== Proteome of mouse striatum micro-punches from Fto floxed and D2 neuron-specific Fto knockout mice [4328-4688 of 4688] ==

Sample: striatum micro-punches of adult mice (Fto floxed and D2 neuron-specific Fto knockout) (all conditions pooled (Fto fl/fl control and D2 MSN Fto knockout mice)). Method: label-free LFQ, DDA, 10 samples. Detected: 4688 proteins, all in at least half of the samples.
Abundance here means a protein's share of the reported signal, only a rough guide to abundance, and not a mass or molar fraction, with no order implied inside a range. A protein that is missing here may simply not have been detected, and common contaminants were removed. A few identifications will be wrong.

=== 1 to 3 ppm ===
gene_name	accession
1700025G04Rik	Q8K207
Aars2	Q14CH7
Abca2	P41234
Abca3	Q8R420
Abca9	Q8K449
Abcb10	Q9JI39
Abl1	P00520
Actl6a	Q9Z2N8
Adam9	Q61072
Adgrg1	Q8K209
Agt	P11859
Aktip	Q64362
Alg11	Q3TZM9
Alkbh5	Q3TSG4
Amacr	O09174
Amfr	Q9R049
Ano10	Q8BH79
Anxa1	P10107
Arap1	Q4LDD4
Arhgef10	Q8C033
Armcx4	E9PWM3
Ascc3	E9PZJ8
Astn2	Q80Z10
Atn1	O35126
Atp11b	Q6DFW5
Bacc1	Q9DCT6
Bckdhb	Q6P3A8
Bcl7a	Q9CXE2
Bin2	D3Z6Q9
Bltp2	Q5SYL3
Brd3	Q8K2F0
C3	P01027
C4b	P01029
Cables1	Q9ESJ1
Cartpt	P56388
Ccdc9	Q8VC31
Ccs	Q9WU84
Cd151	O35566
Cdc73	Q8JZM7
Cdk5r2	O35926
Cdkn2aipnl	Q9D211
Clcc1	Q99LI2
Clcn2	Q9R0A1
Cnnm1	Q0GA42
Cntn6	Q9JMB8
Cntnap5a	Q0V8T9
Cobl	Q5NBX1
Cog5	Q8C0L8
Col4a1	P02463
Commd2	Q8BXC6
Crebbp	P45481
Crip1	P63254
Csad	Q9DBE0
Ctps2	P70303
Cul9	Q80TT8
Dcaf8	Q8N7N5
Dctn6	Q9WUB4
Dcun1d2	Q8BZJ7
Dcxr	Q91X52
Ddrgk1	Q80WW9
Ddx20	Q9JJY4
Dennd4a	E9Q8V6
Dennd5a	Q6PAL8
Dennd6a	Q8BH65
Depdc5	P61460
Desi1	Q9CQT7
Dhfr	P00375
Dhps	Q3TXU5
Dhrs13	Q5SS80
Diablo	Q9JIQ3
Dnajc2	P54103
Dnajc3	Q91YW3
Dph7	Q9CYU6
Dpp8	Q80YA7
Dpy19l1	A6X919
Dtx3	Q80V91
Dync2h1	Q45VK7
Ears2	Q9CXJ1
Eif4ebp2	P70445
Elp5	Q99L85
Ep400	Q8CHI8
Ephb3	P54754
Exd2	Q8VEG4
Fam163b	Q8BUM6
Fam168a	Q8BGZ2
Fam3c	Q91VU0
Fam98c	E9PYD1
Far1	Q922J9
Fdx2	Q9CPW2
Fgfr1op2	Q9CRA9
Fkbp5	Q64378
Foxo3	Q9WVH4
Frs3	Q91WJ0
Gadd45gip1	Q9CR59
Gale	Q8R059
Gan	Q8CA72
Ganc	Q8BVW0
Garnl3	Q3V0G7
Gba1	P17439
Gemin5	Q8BX17
Gigyf1	Q99MR1
Glb1	P23780
Glmn	Q8BZM1
Gm20441	G3UYJ7
Gng5	Q80SZ7
Gosr1	O88630
Gpalpp1	Q69ZC8
Gpld1	O70362
Gpr162	Q3UN16
Gramd1b	Q80TI0
Grm8	P47743
Grsf1	Q8C5Q4
Gstt3	Q99L20
Gys1	Q9Z1E4
Hbs1l	Q69ZS7
Hcls1	P49710
Hcn4	O70507
Hecw1	Q8K4P8
Hexim1	Q8R409
Hgh1	Q8C3I8
Hmgb2	P30681
Hpx	Q91X72
Hsf1	P38532
Hspa14	Q99M31
Iglon5	Q8HW98
Igsf1	Q7TQA1
Il33	Q8BVZ5
Il6st	Q00560
Ilkap	Q8R0F6
Ip6k1	Q6PD10
Ipcef1	Q5DU31
Itpk1	Q8BYN3
Itpr2	Q9Z329
Jagn1	Q5XKN4
Kbtbd2	G3X9X1
Kctd1	Q5M956
Kctd2	Q8CEZ0
Khdrbs3	Q9R226
Kng1	O08677
Ksr2	Q3UVC0
Lama2	Q60675
Lamb1	P02469
Lcmt2	Q8BYR1
Lipt1	Q8VCM4
Lman1	Q9D0F3
Lman2l	P59481
Lmtk2	Q3TYD6
Lrfn4	Q80XU8
Lrrc4c	Q8C031
Lyar	Q08288
Lyrm7	Q9DA03
Lyrm9	Q3UN90
Mapk8ip2	Q9ERE9
Mboat2	Q8R3I2
Mbp	P04370
Med1	Q925J9
Mfge8	P21956
Mfn1	Q811U4
Mmp17	Q9R0S3
Mon1a	Q6PDG8
Mospd2	Q9CWP6
Mpv17	P19258
Mrpl3	Q99N95
Mrpl30	Q9D7N6
Mrpl4	Q9DCU6
Mrpl47	Q8K2Y7
Mrps14	Q9CR88
Mrps18b	Q99N84
Mrps6	P58064
Mtmr3	Q8K296
Mto1	Q923Z3
Mtrex	Q9CZU3
Mvb12b	Q6KAU4
Naa25	Q8BWZ3
Nat10	Q8K224
Ncor1	Q60974
Necap2	Q9D1J1
Nek7	Q9ES74
Nell2	Q61220
Nfyc	P70353
Nrbp2	Q91V36
Nrp1	P97333
Nup107	Q8BH74
Nup85	Q8R480
Ophn1	Q99J31
Osbpl3	Q9DBS9
Osbpl7	A2A716
Oxnad1	Q8VE38
Palm3	A2TJV2
Pbx3	O35317
Pcm1	Q9R0L6
Pdcd4	Q61823
Pdzd4	Q9QY39
Pef1	Q8BFY6
Pex5	O09012
Pex6	Q99LC9
Phactr2	B1AVN9
Phactr4	Q501J7
Phip	Q8VDD9
Phka2	Q8BWJ3
Pla2g6	P97819
Plekho2	Q8K124
Plscr3	Q9JIZ9
Plxdc2	Q9DC11
Pmch	P56942
Pnma8b	G3X9N3
Polr2b	Q8CFI7
Pou3f4/Pou3f3	P62515
Ppcs	Q8VDG5
Ppp1r11	Q8K1L5
Ppp3cc	P48455
Ppp4r2	Q0VGB7
Prkci	Q62074
Ptn	P63089
Q6PIU9	Q6PIU9
Q9D7E4	Q9D7E4
Qtrt1	Q9JMA2
Ralyl	Q8BTF8
Ramac	Q9CQY2
Rasa2	P58069
Rbsn	Q80Y56
Rcan2	Q9JHG2
Ripor2	Q80U16
Rpa2	Q62193
Rprd2	Q6NXI6
Rrp12	Q6P5B0
Rtn4rl2	Q7M6Z0
Rwdd4	Q9CPR1
S100a6	P14069
Samd14	Q8K070
Sap130	Q8BIH0
Sash1	P59808
Sbno1/Sbno2	Q689Z5
Scarb2	O35114
Scrib	Q80U72
Sec62	Q8BU14
Secisbp2l	Q6A098
Septin1	P42209
Serac1	Q3U213
Serpinb1b	Q8VHP7
Sh3bp5l	Q99LH9
Shpk	Q9D5J6
Sin3a	Q60520
Sirt3	Q8R104
Slc13a3	Q91Y63
Slc25a15	Q9WVD5
Slc27a2	O35488
Slc39a6	Q8C145
Slc4a7	Q8BTY2
Slc6a15	Q8BG16
Slc8a3	S4R2P9
Smad4	P97471
Smad5	P97454
Smndc1	Q8BGT7
Smpd4	Q6ZPR5
Snx32	Q80ZJ7
Specc1l	Q2KN98
Srp9	P49962
Srpk1	O70551
Srsf11	Q3UIX4
Srsf6	Q3TWW8
Stard7	Q8R1R3
Stx16	Q8BVI5
Sun2	Q8BJS4
Surf1	P09925
Swap70	Q6A028
Sympk	Q80X82
Tab3	Q571K4
Taf4	E9QAP7
Tbc1d10a	P58802
Tbc1d22a	Q8R5A6
Tceal1	Q921P9
Tecpr2	Q3UH45
Terf2ip	Q91VL8
Tert	O70372
Tfip11	Q9ERA6
Tgoln1/Tgoln2	Q62313
Thoc3	Q8VE80
Thumpd3	P97770
Timm23	Q9WTQ8
Tma7	Q8K003
Tmem106b	Q80X71
Tmem177	Q8BPE4
Tmem214	Q8BM55
Tnfrsf21	Q9EPU5
Tor1a	Q9ER39
Tpgs2	Q66JT5
Traf2	P39429
Trmt61a	Q80XC2
Tsc22d2	E9Q7M2
Tspyl4	Q8VD63
Tuba8	Q9JJZ2
Txn2	P97493
Ubap1	Q8BH48
Ubl7	Q91W67
Ublcp1	Q8BGR9
Uevld	Q3U1V6
Unc13c	Q8K0T7
Use1	Q9CQ56
Usp19	Q3UJD6
Usp25	P57080
Usp39	Q3TIX9
Vkorc1l1	Q6TEK5
Vma22	Q8VE99
Vmp1	Q99KU0
Vps13d	B1ART1
Vps41	Q5KU39
Vwa5b1	A9Z1V5
Wasf2	Q8BH43
Wdr12	Q9JJA4
Wdr41	Q3UDP0
Xpnpep3	B7ZMP1
Xrcc1	Q60596
Xrn2	Q9DBR1
Yipf3	Q3UDR8
Ythdc2	B2RR83
Zc3h11a	Q6NZF1
Zc3h15	Q3TIV5
Zc3h7b	F8VPP8
Zdhhc20	Q5Y5T1
Zkscan16	A2ALW2
Zmynd8	Q3UH28
Znf330	Q922H9

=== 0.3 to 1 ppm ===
gene	accession
Aass	Q99K67
Adarb1	Q91ZS8
Cdk13	Q69ZA1
Cnbp	P53996
Col1a2	Q01149
D3Ertd751e	Q8BGN2
Ddx27	Q921N6
Des	P31001
Entpd1	P55772
Fez1	Q8K0X8
Igf1r	Q60751
Kcnd1	Q03719
Lpgat1	Q91YX5
Mical1	Q8VDP3
Mrpl48	Q8JZS9
Nhp2	Q9CRB2
Pde4dip	Q80YT7
Pds5a	Q6A026
Pelo	Q80X73
Phkg2	Q9DB30
Plpp1	Q61469
Polr1d	P97304
Rpe	Q8VEE0
Selenow	P63300
Sf3b6	P59708
Shf	F7AIV2
Slc25a14	Q9Z2B2
Spcs2	Q9CYN2
Srp19	G5E8T3
Stt3a	P46978
Tdrp	Q8C5P7
Trip11	E9Q512
Trrap	Q80YV3
Ubr3	Q5U430
Ulk2	Q9QY01
Wdr18	Q4VBE8
Ythdc1	E9Q5K9
Znf598	Q80YR4